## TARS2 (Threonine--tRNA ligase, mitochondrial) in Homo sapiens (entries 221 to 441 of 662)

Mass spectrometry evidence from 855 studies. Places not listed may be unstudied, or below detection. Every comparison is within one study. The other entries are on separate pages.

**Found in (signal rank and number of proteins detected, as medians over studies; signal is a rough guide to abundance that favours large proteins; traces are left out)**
* hepatocyte spheroids; #1700 of 3400 (2 studies, 1600 to 1900)
* WM239A cells; #2500 of 7200 (1 study)
* AML blasts; #2200 of 5800 (2 studies, 1300 to 3200)
* stem cell-derived cardiomyocyte aggregates; #1900 of 4000 (1 study)
* H441 cells; #2600 of 7600 (3 studies, 2100 to 3000)
* KURAMOCHI cells; #2100 of 5100 (1 study)
* colorectal tumor; #2300 of 6100 (3 studies, 2200 to 4300)
* exocrine pancreas parenchyma; #2300 of 5900 (1 study)
* Calu-3 cells; #2600 of 7400 (2 studies, 2400 to 2800)
* OVSAHO cells; #2100 of 5000 (1 study)
* DKFZ-BT66 cells; #2300 of 5700 (1 study)
* HaCaT cells; #2500 of 7100 (4 studies, 2100 to 3000)
* A549 cells; #2500 of 7100 (20 studies, middle half 2200 to 3100)
* HLE-B3 cells; #2000 of 4600 (1 study)
* HBLAK cells; #1500 of 2400 (1 study)
* KG-1a cells; #2300 of 6000 (1 study)
* valve interstitial cells; #2600 of 7600 (1 study)
* stem cell-derived cerebral organoids; #2200 of 5600 (1 study)
* T-ALL cells; #2600 of 7500 (1 study)
* A375 cells; #2300 of 6000 (13 studies, middle half 1900 to 2900)
* Expi293F cells; #1800 of 3400 (1 study)
* MV4-11 cells; #2500 of 6700 (5 studies, 1500 to 3100)
* SET-2 cells; #2300 of 5900 (1 study)
* pancreatic islets; #2300 of 5800 (2 studies, 1800 to 2800)
* myospheres; #1500 of 2500 (1 study)
* SaOS-2 cells; #2200 of 5400 (2 studies, 2100 to 2400)
* HepaRG cells; #1500 of 2400 (1 study)
* SU.86.86 cells; #2700 of 7900 (1 study)
* breast tumor; #2100 of 4600 (5 studies, 1100 to 2500)
* kidney; #2100 of 4500 (3 studies, 1700 to 2200)
* CuFi-5 cells; #1900 of 3700 (1 study)
* KBM-7 cells; #2700 of 7500 (1 study)
* 1411H cells; #1400 of 2100 (1 study)
* Ewing sarcoma xenograft tumors (Homo sapiens with Mus musculus); #2300 of 5600 (1 study)
* diffuse intrinsic pontine glioma cells; #1800 of 3300 (1 study)
* MDA-MB-468 cells; #2500 of 6700 (3 studies, 1600 to 2700)
* Mono-Mac-6 cells; #2400 of 6000 (1 study)
* HFFF-TERT fibroblasts (Homo sapiens with Human betaherpesvirus 5); #2600 of 7000 (2 studies, 2500 to 2700)
* HT-1080 cells; #2900 of 8500 (2 studies, 2000 to 3700)
* A375R cells; #2300 of 5600 (1 study)
* Ishikawa cells; #2600 of 6800 (1 study)
* BT-549 cells; #2600 of 7000 (3 studies, 2400 to 2700)
* testis; #2400 of 5700 (1 study)
* MDA-MB-435 cells; #1400 of 2000 (1 study)
* SeAx cells; #1800 of 3500 (1 study)
* RKO cells; #2400 of 5900 (7 studies, 1400 to 4400)
* T47D cells; #2300 of 5600 (5 studies, 1900 to 3200)
* induced hepatocytes; #2400 of 5900 (1 study)
* RCC4 cells; #2500 of 6300 (1 study)
* imBMEP-A cells; #1900 of 3500 (1 study)
* THP-1 macrophages; #2200 of 4900 (7 studies, 1500 to 3200)
* colon mucosa; #2100 of 4200 (1 study)
* pancreas; #2500 of 6200 (3 studies, 1900 to 3900)
* MOLM-13 cells; #2400 of 5800 (3 studies, 2200 to 3000)
* peripheral blood AML blasts; #2400 of 5500 (1 study)
* U2OS cells; #2600 of 6700 (11 studies, middle half 2300 to 3500)
* lung; #3000 of 8800 (3 studies, 1800 to 3700)
* SEM cells; #2900 of 8100 (1 study)
* cholangiocytes; #2800 of 7500 (1 study)
* astrocytes (Homo sapiens with Human immunodeficiency virus 1 with Severe acute respiratory syndrome coronavirus 2); #2400 of 5600 (1 study)
* MDA-MB-231 cells; #2500 of 5800 (18 studies, middle half 2300 to 2800)
* astrocytes; #2400 of 5600 (1 study)
* organotypic epidermis; #2700 of 6700 (1 study)
* HSMM-C3 cells; #2100 of 4100 (1 study)
* Kasumi-1 cells; #2200 of 4500 (3 studies, 1400 to 2200)
* iPS cells; #2200 of 4300 (3 studies, 1500 to 3500)
* iPSC-derived neuronal cells; #2900 of 7600 (1 study)
* cardiac organoids; #2400 of 5200 (2 studies, 1600 to 3200)
* NCI-H292 cells; #2500 of 6000 (1 study)
* iPSC-derived macrophages; #2400 of 5300 (3 studies, 2300 to 3900)
* melanoma; #2800 of 7300 (3 studies, 1500 to 3600)
* SiHa cells (Homo sapiens with Human papillomavirus type 16); #2100 of 3900 (1 study)
* adrenal gland; #2800 of 6900 (2 studies, 2400 to 3100)
* renal proximal tubular epithelial cells; #2900 of 7500 (1 study)
* cervical squamous cell carcinoma cells; #2700 of 6300 (1 study)
* leukemic stem/progenitor cells; #2900 of 7800 (1 study)
* neural stem cells; #3100 of 8400 (2 studies, 2200 to 3900)
* kidney tubular epithelial cells; #3200 of 9200 (1 study)
* OVCAR-3 cells; #3100 of 8700 (2 studies, 2100 to 4200)
* KM12L4a cells; #2500 of 5600 (1 study)
* differentiated neural progenitor cells; #2600 of 5900 (1 study)
* Huh7 xenograft tumor (Homo sapiens with Mus musculus); #2200 of 4400 (1 study)
* T cells; #2200 of 4400 (3 studies, 2100 to 2900)
* astrocytes (Homo sapiens with Severe acute respiratory syndrome coronavirus 2); #2500 of 5600 (1 study)
* VCaP cells; #2700 of 6300 (2 studies, 2300 to 3100)
* LS174T cells; #2600 of 6000 (1 study)
* HEK293A cells; #2300 of 4400 (1 study)
* JeKo-1 cells; #2600 of 5500 (1 study)
* MUTZ-3 cells; #2200 of 4200 (1 study)
* Flp-In 293 cells; #3000 of 7700 (1 study)
* HMC3 cells; #3100 of 8100 (2 studies, 2900 to 3400)
* Panc 10.05 cells; #2600 of 5500 (1 study)
* NBL-S cells; #2200 of 3900 (1 study)
* A673 cells; #2700 of 5900 (2 studies, 2500 to 2800)
* renal proximal tubular epithelial cells (Homo sapiens with BK polyomavirus); #3000 of 7500 (1 study)
* monocyte-derived macrophages; #2700 of 5800 (4 studies, 1400 to 3500)
* DKFZ-BT40 cells; #2600 of 5600 (1 study)
* peripheral blood leukemia cells; #2600 of 5600 (3 studies, 2500 to 2700)
* 143B cells; #2400 of 4500 (1 study)
* left ventricle; #2800 of 6200 (3 studies, 1900 to 3100)
* H4 neuroglioma cells; #2100 of 3500 (1 study)
* LUHMES cells; #2400 of 4700 (2 studies, 2300 to 2500)
* acute myeloid leukemia cells; #2300 of 4300 (1 study)
* OCI-AML2 cells; #2600 of 5200 (2 studies, 2500 to 2700)
* induced neurons; #3100 of 7600 (3 studies, 2300 to 3700)
* HSC-6 cells; #2000 of 3200 (1 study)
* AsPC-1 cells; #2600 of 5300 (2 studies, 2100 to 3100)
* NCI-H838 cells; #2000 of 3100 (1 study)
* differentiated neurons; #2000 of 3200 (1 study)
* urothelial cells; #3100 of 7500 (1 study)
* SW480 cells; #3100 of 7400 (6 studies, 2000 to 4600)
* nasal mucosa; #2300 of 4000 (1 study)
* nasal epithelium ALI culture (Homo sapiens with Severe acute respiratory syndrome coronavirus 2); #2400 of 4300 (1 study)
* A549-hACE2 cells; #3000 of 6700 (1 study)
* NB4 cells; #2500 of 4900 (2 studies, 2400 to 2700)
* HaCaT cells (Homo sapiens with Human alphaherpesvirus 1); #2800 of 5800 (1 study)
* nasal epithelium ALI culture; #2400 of 4300 (1 study)
* iPSC-derived retinal pigment epithelium; #3200 of 7600 (1 study)
* peripheral blood mononuclear cells; #2900 of 6100 (4 studies, 1400 to 4400)
* lung tumor; #3000 of 6600 (3 studies, 2500 to 4600)
* exocrine pancreas; #3000 of 6700 (1 study)
* H9 embryonic stem cells; #2500 of 4600 (1 study)
* A549-hACE2 cells (Homo sapiens with Severe acute respiratory syndrome coronavirus 2); #3000 of 6700 (1 study)
* CD8+ CAR-T cells; #2900 of 6400 (1 study)
* urothelial cells (Homo sapiens with BK polyomavirus); #3200 of 7500 (1 study)
* hematopoietic stem cells; #2200 of 3500 (1 study)
* MO3.13 cells; #2100 of 3100 (1 study)
* adipocytes; #2100 of 3000 (1 study)
* fibroblasts (Homo sapiens with Human betaherpesvirus 5); #3100 of 6900 (1 study)
* brain; #2800 of 5700 (2 studies, 2400 to 3300)
* Burkitt lymphoma tumor; #2600 of 4900 (1 study)
* myocardium; #2900 of 6000 (1 study)
* mammary epithelial and breast cancer cell lines; #2400 of 4300 (1 study)
* microglia; #3200 of 7200 (1 study)
* bronchial epithelial cells (Homo sapiens with Severe acute respiratory syndrome-related coronavirus); #2800 of 5400 (1 study)
* breast; #3100 of 6600 (2 studies, 2500 to 3600)
* SUM159PT cells; #2900 of 6000 (4 studies, 2500 to 3900)
* esophagus; #2900 of 5900 (2 studies, 2400 to 3400)
* bronchial epithelial cells; #2800 of 5500 (1 study)
* MDA-MB-231-LM2 cells; #2800 of 5600 (1 study)
* iPSC-derived neurons; #3100 of 6900 (5 studies, 2000 to 3800)
* hepatic stellate cells; #3000 of 6400 (1 study)
* lentoid bodies; #3500 of 8700 (1 study)
* endometrium; #2400 of 4000 (1 study)
* colon; #2500 of 4400 (3 studies, 1600 to 2600)
* iPSC-derived astrocytes; #3100 of 6800 (4 studies, 1600 to 3900)
* embryoid bodies; #3200 of 7200 (1 study)
* OE19 cells; #2200 of 3200 (1 study)
* AC16 cells; #3100 of 6500 (2 studies, 1900 to 4300)
* pancreatic tumor; #3500 of 8200 (2 studies, 2600 to 4300)
* prefrontal cortex; #3500 of 8500 (1 study)
* dermal fibroblasts; #3100 of 6400 (3 studies, 2600 to 4100)
* MOLT-4 cells; #2900 of 5600 (2 studies, 2500 to 3200)
* pancreatic neuroendocrine neoplasm; #3200 of 7000 (1 study)
* K029A cells; #3200 of 6600 (1 study)
* Hs 578T cells; #2900 of 5600 (2 studies, 2800 to 3000)
* low-grade serous ovarian carcinoma cell lines; #2900 of 5500 (1 study)
* cerebral organoids; #3200 of 6500 (6 studies, 2300 to 3600)
* IMR-90 cells; #3400 of 7500 (1 study)
* LM2 cells; #3400 of 7400 (1 study)
* tumor pericytes; #3000 of 5600 (1 study)
* HPAC cells; #3100 of 6100 (1 study)
* OMM2.5 cells; #2300 of 3400 (1 study)
* H4 cells; #2800 of 5100 (1 study)
* U251 cells; #3200 of 6600 (2 studies, 3100 to 3400)
* bronchial epithelial cells (Homo sapiens with Severe acute respiratory syndrome coronavirus 2); #2900 of 5400 (1 study)
* RERF-LC-KJ cells; #2300 of 3300 (1 study)
* HEK293T cells (Homo sapiens with Severe acute respiratory syndrome coronavirus 2); #2900 of 5200 (1 study)
* pancreatic stellate cells; #2600 of 4200 (1 study)
* granulosa cells; #2700 of 4600 (1 study)
* ovarian clear cell carcinoma cells; #3200 of 6100 (1 study)
* telencephalic organoids; #3100 of 5900 (1 study)
* cortical organoids; #2800 of 4900 (3 studies, 2400 to 3500)
* GAMG cells; #3400 of 7000 (2 studies, 3100 to 3700)
* iPSC-derived cardiomyocyte differentiation culture; #2700 of 4400 (1 study)
* NCI-H2030 cells; #3100 of 5600 (2 studies, 2900 to 3200)
* HT-29 cells; #3500 of 7500 (5 studies, 2000 to 4400)
* LGG275 astrocytoma cells; #3000 of 5300 (1 study)
* Jurkat cells; #3500 of 7100 (10 studies, middle half 2700 to 3900)
* mesangial cells; #3400 of 6800 (1 study)
* luminal progenitor cells; #3100 of 5800 (1 study)
* Caco-2 cells (Homo sapiens with Severe acute respiratory syndrome coronavirus 2); #3000 of 5200 (3 studies, 2000 to 3300)
* AGS cells; #3300 of 6500 (2 studies, 3100 to 3500)
* neuroblastoma cells; #2600 of 3800 (1 study)
* keratinocytes; #2700 of 4200 (3 studies, 2300 to 2900)
* left atrium; #3000 of 5300 (1 study)
* OECM-1 cells; #3400 of 6700 (1 study)
* skin; #3100 of 5400 (1 study)
* skin organoid epidermis; #3500 of 7100 (1 study)
* CHME3 cells; #2600 of 3800 (1 study)
* EA.hy926 cells; #3700 of 7900 (2 studies)
* SK-N-BE(2)-C cells; #2900 of 4700 (1 study)
* iPSC-derived endothelial cells; #3500 of 6700 (1 study)
* bone marrow stromal stem cells; #2600 of 3700 (1 study)
* synovial membrane; #3500 of 7000 (1 study)
* HEL cells; #3100 of 5500 (1 study)
* IGROV1 cells; #3000 of 5200 (1 study)
* HCT-15 cells; #3300 of 5900 (2 studies, 3000 to 3500)
* iPSC-derived dopaminergic neurons; #4000 of 8800 (1 study)
* heart; #2800 of 4200 (3 studies, 930 to 2900)
* THP-1 cells (Homo sapiens with Semliki Forest virus); #3000 of 4900 (1 study)
* SCaBER cells; #3200 of 5400 (1 study)
* right atrium; #3100 of 5200 (2 studies, 3000 to 3300)
* articular chondrocytes; #3700 of 7200 (1 study)
* AC16 cells (Homo sapiens with Severe acute respiratory syndrome coronavirus 2); #2900 of 4400 (1 study)
* iPSC-derived cardioids; #2900 of 4600 (1 study)
* LM3 cells; #3200 of 5300 (1 study)
* KMS-34 cells; #3000 of 4700 (1 study)
* MFM223 and MDA-MB-231 cells; #3600 of 6900 (1 study)
* MDA-MB-415 cells; #2800 of 4000 (1 study)
* cancer-associated fibroblasts; #3600 of 6700 (2 studies, 3100 to 4100)
* BT40 cells; #3000 of 4600 (1 study)
* double-positive cells; #3400 of 5800 (1 study)
* placenta barrier model; #3700 of 7000 (1 study)
* A549-ACE2 cells (Homo sapiens with Severe acute respiratory syndrome-related coronavirus); #3100 of 4800 (1 study)
* vertebra bone marrow; #3300 of 5400 (1 study)
* interventricular septum; #3300 of 5400 (1 study)
* HepAD38 cells; #3000 of 4400 (1 study)
* fibroblasts; #3800 of 7000 (4 studies, 2800 to 3900)
* NIH:OVCAR-3 cells; #3100 of 4900 (1 study)
* tonsil; #3200 of 5000 (1 study)